== Homo sapiens ACBD3 – Golgi resident protein GCP60 (entries 1 to 296 of 890) ==

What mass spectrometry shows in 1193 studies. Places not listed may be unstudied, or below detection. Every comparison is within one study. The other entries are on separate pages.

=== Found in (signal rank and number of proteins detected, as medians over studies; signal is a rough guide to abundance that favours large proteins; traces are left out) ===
mammary xenograft tumor (Homo sapiens with Mus musculus) — rank 310 of 8100 (1 study)
cultured breast cell line — rank 290 of 6900 (1 study)
bone marrow stromal stem cells — rank 430 of 3700 (1 study)
prostate cancer organoids — rank 640 of 7100 (1 study)
pancreatic tumor epithelium — rank 490 of 3200 (1 study)
QH cells — rank 530 of 3500 (1 study)
lentoid bodies — rank 900 of 8700 (1 study)
osteoblasts — rank 870 of 7100 (1 study)
kidney tubular epithelial cells — rank 1000 of 9200 (1 study)
low-grade serous ovarian cancer cells — rank 630 of 3400 (1 study)
jejunal enteroids — rank 900 of 6700 (1 study)
Huh7 cells (Homo sapiens with SARS coronavirus) — rank 890 of 6500 (1 study)
fibroblasts (Homo sapiens with Human betaherpesvirus 5) — rank 920 of 6900 (1 study)
A-498 cells — rank 820 of 5300 (2 studies, 810 to 840)
SCC13 cells — rank 740 of 4400 (1 study)
hepatic stellate cells — rank 910 of 6400 (1 study)
cholangiocytes — rank 1000 of 7500 (1 study)
1411H cells — rank 530 of 2100 (1 study)
bone marrow plasma cells — rank 820 of 4900 (2 studies, 630 to 1000)
TT cells — rank 1100 of 8100 (1 study)
fibroblasts (Homo sapiens with Murine respirovirus) — rank 1000 of 7300 (1 study)
induced hepatocytes — rank 940 of 5900 (1 study)
BJ-5ta cells — rank 1000 of 6400 (1 study)
articular chondrocytes — rank 1100 of 7200 (1 study)
trophectoderm stem cells — rank 700 of 3000 (1 study)
Flp-In 293 cells — rank 1100 of 7700 (1 study)
HCCLM3 cells — rank 990 of 5800 (1 study)
SNU-C5 cells (Homo sapiens with Escherichia coli) — rank 1200 of 9100 (1 study)
NBL-S cells — rank 820 of 3900 (1 study)
placenta barrier model — rank 1100 of 7000 (1 study)
mesenchymal stem cells — rank 920 of 4800 (4 studies, 760 to 1500)
prostate tumor orthograft (Homo sapiens with Mus musculus) — rank 720 of 3000 (1 study)
tumor — rank 1100 of 6200 (1 study)
SCC-25 cells — rank 790 of 3300 (1 study)
cultured cancer cells — rank 1300 of 8300 (1 study)
MRC-5 cells (Homo sapiens with Simian adenovirus Y25 with Severe acute respiratory syndrome coronavirus 2) — rank 1100 of 5900 (1 study)
skin-derived mast cells — rank 910 of 4100 (1 study)
LM3 cells — rank 1000 of 5300 (1 study)
fibroblasts — rank 1100 of 5700 (6 studies, 710 to 1400)
HFFF-TERT fibroblasts (Homo sapiens with Human betaherpesvirus 5) — rank 1200 of 7000 (2 studies, 860 to 1600)
SNU-C5 cells — rank 1300 of 8000 (1 study)
MRC-5 cells — rank 860 of 3500 (3 studies, 790 to 1100)
K029A cells — rank 1200 of 6600 (1 study)
lung tumor — rank 1000 of 4700 (5 studies, 570 to 2200)
liver sinusoidal endothelial cells — rank 1200 of 6800 (1 study)
olfactory neuroepithelial cells — rank 800 of 2900 (1 study)
enteroids — rank 1200 of 6300 (1 study)
cervical squamous cell carcinoma cells — rank 1200 of 6300 (1 study)
bone marrow mesenchymal stem cells — rank 940 of 4000 (3 studies, 800 to 1200)
OVCAR-3 cells — rank 1400 of 8700 (2 studies, 1100 to 1700)
451Lu cells — rank 940 of 4000 (1 study)
SK-N-SH cells (Homo sapiens with Severe acute respiratory syndrome coronavirus 2) — rank 1000 of 4600 (1 study)
ABC-1 cells — rank 870 of 3300 (1 study)
Expi293F cells — rank 880 of 3400 (1 study)
293T cells (Homo sapiens with Severe acute respiratory syndrome coronavirus 2) — rank 1300 of 7600 (1 study)
UPMM2 cells — rank 830 of 3000 (1 study)
SK-MEL-28 cells — rank 1600 of 11000 (1 study)
naive pluripotent stem cells — rank 1000 of 4300 (1 study)
bronchial epithelial cells (Homo sapiens with Severe acute respiratory syndrome coronavirus 2) — rank 1100 of 5400 (1 study)
PC-3 and PC-3M cells — rank 790 of 2600 (1 study)
hTERT RPE-1 cells — rank 1300 of 7100 (3 studies, 1200 to 1500)
pericytes — rank 1200 of 6500 (1 study)
SaOS-2 cells — rank 1100 of 5400 (2 studies, 900 to 1400)
PC-3 cells — rank 1200 of 5800 (10 studies, middle half 980 to 1300)
RERF-LC-KJ cells — rank 890 of 3300 (1 study)
HBEC3-KT cells — rank 1100 of 4600 (1 study)
exocrine pancreas — rank 1200 of 5800 (2 studies, 640 to 1700)
metastatic pancreatic ductal adenocarcinoma tumor — rank 1300 of 7000 (1 study)
mammary epithelial and breast cancer cell lines — rank 1000 of 4300 (1 study)
iPSC-derived endothelial cells — rank 1300 of 6700 (1 study)
cartilage chondrocytes — rank 870 of 3100 (1 study)
1BR3-hTERT cells — rank 1400 of 7400 (1 study)
blood outgrowth endothelial cells — rank 1400 of 8300 (1 study)
OPM-2 cells — rank 1400 of 8100 (1 study)
pericytes (Homo sapiens with Human immunodeficiency virus 1 with Severe acute respiratory syndrome coronavirus 2) — rank 1300 of 6500 (1 study)
NCI-H929 cells — rank 1500 of 8500 (1 study)
mesangial cells — rank 1300 of 6800 (1 study)
cancer-associated fibroblasts — rank 1300 of 6700 (2 studies)
bronchial epithelial cells — rank 980 of 3700 (3 studies, 870 to 1300)
A549-hACE2 cells — rank 1300 of 6700 (1 study)
retinal pigment epithelium — rank 1400 of 7100 (1 study)
OVCAR-8 cells — rank 1300 of 6000 (3 studies, 1200 to 1900)
Flp-In T-REx 293 cells — rank 1500 of 8300 (1 study)
neurons — rank 1200 of 5800 (1 study)
liver endothelial cells — rank 1500 of 8400 (1 study)
WM239A cells — rank 1400 of 7200 (1 study)
KMS-34 cells — rank 1100 of 4700 (1 study)
dental pulp stem cells — rank 1100 of 4400 (1 study)
Patu-T cells — rank 870 of 2800 (1 study)
synovial fibroblasts — rank 1300 of 6000 (1 study)
VCaP cells — rank 1300 of 6300 (2 studies, 1200 to 1500)
OE33 cells — rank 1100 of 4600 (2 studies, 830 to 1400)
HEK293 Flp-In cells — rank 1500 of 8400 (1 study)
OCI-Ly1 cells — rank 1500 of 7900 (1 study)
endothelial colony forming cells — rank 1500 of 8300 (1 study)
HMC3 cells — rank 1500 of 8100 (2 studies)
MEL202 R625G-DEG cells — rank 1500 of 7900 (1 study)
bronchial epithelial cells (Homo sapiens with Severe acute respiratory syndrome-related coronavirus) — rank 1200 of 5400 (1 study)
A549-hACE2 cells (Homo sapiens with Severe acute respiratory syndrome coronavirus 2) — rank 1400 of 6700 (1 study)
pericytes (Homo sapiens with Severe acute respiratory syndrome coronavirus 2) — rank 1400 of 6500 (1 study)
adipose-derived stem cells — rank 940 of 3100 (1 study)
BT-474 cells — rank 1300 of 5800 (4 studies, 1200 to 2200)
NB1 cells — rank 1500 of 8300 (2 studies, 1500 to 1600)
granulosa cells — rank 1100 of 4000 (4 studies, 850 to 1600)
Merkel cell carcinoma xenograft tumor (Homo sapiens with Mus musculus) — rank 1800 of 11000 (1 study)
bone marrow mesenchymal stromal cells — rank 1200 of 4800 (2 studies, 1100 to 1300)
RPMI-8226 cells — rank 1300 of 6200 (2 studies, 1100 to 1600)
differentiated neural progenitor cells — rank 1300 of 5900 (1 study)
hepatic progenitor cells — rank 990 of 3400 (1 study)
VM-Cub-1 cells — rank 840 of 2400 (1 study)
NLF cells — rank 1000 of 3600 (1 study)
ovarian tumor — rank 1500 of 7300 (3 studies, 1400 to 2000)
A375 cells — rank 1300 of 5800 (15 studies, middle half 1200 to 1700)
adipose tissue mast cells — rank 940 of 3000 (1 study)
HFF-1 cells (Homo sapiens with Human betaherpesvirus 5) — rank 1200 of 5100 (1 study)
AC16 cells (Homo sapiens with Severe acute respiratory syndrome coronavirus 2) — rank 1100 of 4400 (1 study)
lung adenocarcinoma cells — rank 1500 of 7100 (2 studies, 1200 to 1800)
stem cell-derived cerebral organoids — rank 1300 of 5600 (1 study)
SU.86.86 cells — rank 1600 of 7900 (1 study)
pleura — rank 1300 of 5500 (1 study)
MCF7 and T47D cells — rank 1500 of 7400 (1 study)
T-REx-293 cells — rank 1500 of 7100 (2 studies, 1100 to 1900)
OE19 cells — rank 1000 of 3200 (1 study)
OV231 cells — rank 1500 of 7200 (1 study)
Caki-1 cells — rank 1000 of 3400 (1 study)
A549-ACE2 cells — rank 1300 of 5700 (3 studies, 1300 to 2200)
PSN1 cells — rank 1700 of 8900 (1 study)
colorectal cancer organoids — rank 1400 of 6200 (3 studies, 1400 to 2600)
urothelial tumor cells — rank 1100 of 3700 (1 study)
Huh1 cells — rank 1400 of 5900 (2 studies, 1200 to 1500)
Huh7 cells — rank 1500 of 7000 (12 studies, middle half 1300 to 1600)
skin mast cells — rank 960 of 2900 (1 study)
HFFF-TERT fibroblasts (Homo sapiens with Vaccinia virus) — rank 1500 of 6900 (2 studies, 1100 to 1800)
22Rv1 cells — rank 1300 of 5600 (6 studies, 930 to 3300)
urothelial cells — rank 1600 of 7500 (1 study)
A549-ACE2 cells (Homo sapiens with Severe acute respiratory syndrome coronavirus 2) — rank 1400 of 5700 (3 studies, 1300 to 2300)
urothelial cells (Homo sapiens with BK polyomavirus) — rank 1600 of 7500 (1 study)
skin fibroblasts — rank 1100 of 4100 (9 studies, middle half 730 to 1400)
SW1990 cells — rank 1500 of 7000 (1 study)
lymphoma cell lines — rank 1700 of 9100 (1 study)
honeycomb cyst airway — rank 1100 of 3500 (1 study)
meibomian gland carcinoma cells — rank 1100 of 3800 (1 study)
KGN cells — rank 1200 of 4100 (3 studies, 890 to 1400)
double-positive cells — rank 1400 of 5800 (1 study)
intestinal organoid monolayers (Homo sapiens with microbial community) — rank 1400 of 6300 (1 study)
HEK293T cells — rank 1300 of 5200 (45 studies, middle half 1100 to 1500)
DKFZ-BT66 cells — rank 1400 of 5700 (1 study)
jejunal enterocytes — rank 1400 of 6200 (1 study)
BT40 cells — rank 1200 of 4600 (1 study)
1321N1 cells — rank 1900 of 11000 (1 study)
HFFF-TERT fibroblasts — rank 1500 of 6900 (2 studies, 1100 to 1900)
microglia — rank 1600 of 7200 (1 study)
iPSC-derived neuronal cells — rank 1600 of 7600 (1 study)
UPMM3 cells — rank 1000 of 3200 (1 study)
A431 cells — rank 1600 of 7900 (3 studies, 1400 to 2700)
colon goblet cells — rank 1500 of 6800 (1 study)
SNU-475 cells — rank 590 of 1000 (1 study)
pancreatic neuroendocrine neoplasm — rank 1500 of 7000 (1 study)
urothelial tumoroids — rank 1100 of 3800 (1 study)
valve interstitial cells — rank 1600 of 7600 (1 study)
pancreatic stroma — rank 1400 of 5300 (1 study)
JHOC-5 cells — rank 1500 of 6900 (2 studies, 1100 to 2000)
HEK293T cells (Homo sapiens with Severe acute respiratory syndrome coronavirus 2) — rank 1300 of 5200 (1 study)
dermal fibroblasts — rank 1400 of 5300 (10 studies, middle half 1100 to 1800)
Calu-3 cells (Homo sapiens with Severe acute respiratory syndrome coronavirus 2) — rank 1600 of 7400 (3 studies, 1500 to 1700)
iPSC-derived astrocytes (Homo sapiens with JC polyomavirus) — rank 1600 of 7600 (1 study)
lung — rank 1300 of 4700 (7 studies, 1000 to 2200)
Huh7 cells (Homo sapiens with Severe acute respiratory syndrome coronavirus 2) — rank 1400 of 5900 (2 studies, 1400 to 1500)
T47D cells — rank 1200 of 4300 (8 studies, middle half 1100 to 1500)
ACHN cells — rank 1100 of 3400 (1 study)
HEK293 cells — rank 1500 of 6000 (47 studies, middle half 1300 to 1800)
aortic smooth muscle cells — rank 1400 of 5300 (1 study)
GSC456 glioblastoma stem cells — rank 1600 of 7000 (1 study)
cardiac endothelial cells — rank 1700 of 8400 (1 study)
pancreatic duct-like organoids — rank 1400 of 5200 (2 studies, 1100 to 1600)
giant cell tumor of bone cells — rank 1600 of 7000 (1 study)
colon mucosa — rank 1200 of 3700 (4 studies, 1000 to 1600)
Huh7 cells (Homo sapiens with Poliovirus) — rank 800 of 1800 (1 study)
iPSC-derived midbrain progenitor cells — rank 1600 of 6700 (1 study)
dermal lymphatic endothelial cells — rank 1300 of 4600 (1 study)
lung endothelial cells — rank 1800 of 8500 (1 study)
OV81.2 cells — rank 1600 of 7200 (1 study)
colorectal adenoma — rank 1400 of 5200 (2 studies, 1200 to 1600)
RT-112 cells — rank 970 of 2600 (2 studies, 720 to 1200)
pancreatic tumor — rank 1400 of 5100 (4 studies, 1000 to 1700)
LS1034 cells — rank 1700 of 7900 (1 study)
OECM-1 cells — rank 1600 of 6700 (1 study)
Calu-3 cells — rank 1700 of 7400 (2 studies, 1500 to 1800)
NCI-H660 cells — rank 1900 of 9500 (1 study)
gastric cancer cell lines — rank 1700 of 7500 (1 study)
cultured adipocytes — rank 1500 of 6000 (1 study)
HepAD38 cells — rank 1300 of 4400 (1 study)
Huh7 cells (Homo sapiens with Dengue virus) — rank 820 of 1800 (1 study)
A549 cells (Homo sapiens with Influenza A virus) — rank 1600 of 7100 (4 studies, 910 to 2500)
HBLAK cells — rank 950 of 2400 (1 study)
Huh7 xenograft tumor (Homo sapiens with Mus musculus) — rank 1300 of 4400 (1 study)
OKF6/TERT1 cells — rank 1200 of 4100 (1 study)
H441 cells — rank 1700 of 7600 (3 studies, 1500 to 1900)
bone marrow stromal cells — rank 1000 of 2800 (2 studies, 720 to 1300)
brain endothelial cells — rank 1800 of 8500 (1 study)
synovial membrane — rank 1600 of 7000 (1 study)
jejunal mucosa — rank 1600 of 6400 (1 study)
293T cells — rank 1400 of 5400 (2 studies, 1300 to 1500)
MAST109 cells — rank 1800 of 8700 (1 study)
A2780 cells — rank 1700 of 7300 (3 studies, 1600 to 2400)
KBM-7 cells — rank 1700 of 7500 (1 study)
Tig120 fibroblasts — rank 1200 of 3500 (1 study)
KYSE-270 cells — rank 1800 of 8300 (1 study)
fibroblasts (Homo sapiens with human cytomegalovirus) — rank 1600 of 6600 (1 study)
hTERT-BJ-5ta fibroblasts — rank 950 of 2300 (1 study)
patient-derived tumoroids — rank 1600 of 6600 (1 study)
A549 cells (Homo sapiens with Severe acute respiratory syndrome coronavirus 2) — rank 1300 of 4100 (4 studies, 910 to 2300)
monocyte-derived macrophages — rank 1400 of 5000 (8 studies, middle half 1400 to 1600)
A549 cells — rank 1600 of 6300 (28 studies, middle half 1300 to 2000)
PNT1A cells — rank 1400 of 5300 (1 study)
kidney endothelial cells — rank 1800 of 8500 (1 study)
astrocytes (Homo sapiens with Severe acute respiratory syndrome coronavirus 2) — rank 1500 of 5600 (1 study)
frontal lobe — rank 1100 of 2900 (1 study)
KCNR cells — rank 1900 of 8700 (1 study)
OVSAHO cells — rank 1400 of 5000 (1 study)
SW1463 cells — rank 1900 of 8600 (1 study)
U-87 MG cells — rank 1400 of 5200 (4 studies, 1100 to 3000)
U251 cells — rank 1500 of 5400 (3 studies, 1000 to 3000)
SK-N-BE(2) cells (Homo sapiens with Human alphaherpesvirus 3) — rank 1500 of 5600 (1 study)
trophectoderm-like cells — rank 1900 of 8600 (1 study)
intestinal epithelial cell monolayers — rank 1500 of 5500 (1 study)
iPSC-derived cardiomyocytes — rank 1400 of 4600 (6 studies, 1100 to 1900)
astrocytes — rank 1300 of 4000 (3 studies, 1100 to 1400)
coronary artery endothelial cells — rank 1400 of 4700 (3 studies, 1300 to 2500)
A673 cells — rank 1600 of 5900 (2 studies, 1400 to 1700)
low-grade serous ovarian carcinoma cell lines — rank 1500 of 5500 (1 study)
osteosarcoma cells — rank 1700 of 7100 (1 study)
A549 cells (Homo sapiens with Human adenovirus C serotype 5) — rank 1500 of 5600 (1 study)
ERα-CALUX cells — rank 1400 of 4700 (1 study)
Mast97 cells — rank 1900 of 8700 (1 study)
HSC-6 cells — rank 1200 of 3200 (1 study)
SH-SY5Y cells — rank 1700 of 7300 (14 studies, middle half 1500 to 2100)
cortical organoids — rank 1400 of 4900 (4 studies, 1300 to 1800)
prostate cancer cells — rank 1700 of 7100 (3 studies, 1000 to 1900)
BJ fibroblasts — rank 1000 of 2500 (1 study)
Caki-2 cells — rank 1200 of 3300 (1 study)
HCC1937 cells — rank 1300 of 4100 (1 study)
C-28/I2 cells — rank 1300 of 3800 (1 study)
ovarian carcinoma — rank 1400 of 4400 (1 study)
thyroid — rank 900 of 1900 (1 study)
H4 cells — rank 1500 of 5100 (1 study)
pancreatic stellate cells — rank 1300 of 4200 (1 study)
DKFZ-BT40 cells — rank 1600 of 5600 (1 study)
Hs 578T cells — rank 1600 of 5600 (2 studies, 1300 to 1800)
GAMG cells — rank 1700 of 7000 (2 studies, 1700 to 1800)
HepG2 cells — rank 1600 of 5800 (21 studies, middle half 1400 to 1800)
HUVEC — rank 1600 of 6000 (7 studies, 1000 to 1900)
astrocytes (Homo sapiens with Human immunodeficiency virus 1 with Severe acute respiratory syndrome coronavirus 2) — rank 1600 of 5600 (1 study)
skeletal muscle myotubes — rank 1200 of 3400 (2 studies, 1000 to 1400)
MelJuSo cells — rank 1500 of 5000 (2 studies, 1200 to 1800)
coronary artery smooth muscle cells — rank 1300 of 3600 (2 studies, 1200 to 1300)
A1847 cells — rank 1400 of 4400 (1 study)
cardiac fibroblasts — rank 1200 of 3200 (2 studies, 880 to 1500)
proximal tubular epithelial cells — rank 1700 of 6400 (1 study)
pheochromocytoma cells — rank 1300 of 3600 (1 study)
myospheres — rank 1000 of 2500 (1 study)
midbrain organoids — rank 1400 of 4400 (2 studies, 1000 to 1700)
CFPAC-1 cells — rank 990 of 2200 (2 studies, 970 to 1000)
myoblasts (Homo sapiens with Zika virus) — rank 1200 of 3300 (1 study)
THP-1 macrophages — rank 1500 of 4900 (7 studies, 1100 to 2400)
SUIT-2.028 cells — rank 890 of 1700 (1 study)
SW1710 cells — rank 1100 of 2500 (1 study)
pancreatic cancer cells — rank 1800 of 7000 (2 studies)
RCC4 cells — rank 1700 of 6300 (1 study)
nasal mucosa — rank 1300 of 4000 (1 study)
brain microvascular endothelial cells — rank 1500 of 4900 (5 studies, 1200 to 2000)
Caco-2 cells — rank 1500 of 4900 (6 studies, 750 to 3400)
renal proximal tubular epithelial cells — rank 1900 of 7500 (1 study)
MCF7-TR cells — rank 1200 of 3100 (1 study)
LNCaP cells — rank 1500 of 5000 (8 studies, middle half 1300 to 1800)
Hep3B2.1-7 cells — rank 1700 of 6600 (1 study)
internal thoracic artery endothelial cells — rank 1200 of 3000 (1 study)
D283 Med cells — rank 2100 of 9600 (1 study)
AsPC-1 cells — rank 1400 of 4000 (3 studies, 1000 to 1700)
NT2 cells — rank 1700 of 6100 (2 studies, 1400 to 2000)
THP-1 cells (Homo sapiens with Semliki Forest virus) — rank 1500 of 4900 (1 study)
SGBS preadipocytes — rank 1100 of 2600 (1 study)
gingival fibroblasts (Homo sapiens with Human alphaherpesvirus 1) — rank 1600 of 5200 (1 study)
iPSC-derived myoblasts — rank 1600 of 5700 (1 study)
MNT-1 cells — rank 1700 of 5800 (2 studies, 1100 to 2200)
MCF10A cells — rank 1600 of 5600 (9 studies, middle half 1400 to 2000)
renal proximal tubular epithelial cells (Homo sapiens with BK polyomavirus) — rank 1900 of 7500 (1 study)
colon — rank 1500 of 4600 (4 studies, 860 to 2200)
SNU-423 cells — rank 1800 of 6600 (1 study)
ECRF24 cells — rank 1300 of 3300 (1 study)
MDA-MB-468 cells — rank 1600 of 5600 (5 studies, 1500 to 2800)
HUVEC-CS cells — rank 1700 of 5900 (1 study)
SK-N-BE(2) cells — rank 1800 of 6600 (2 studies)
MM.1S cells — rank 1700 of 5600 (8 studies, middle half 1500 to 1900)
acute myeloid leukemia cells — rank 1400 of 4300 (1 study)
breast — rank 1700 of 5900 (3 studies, 1600 to 4000)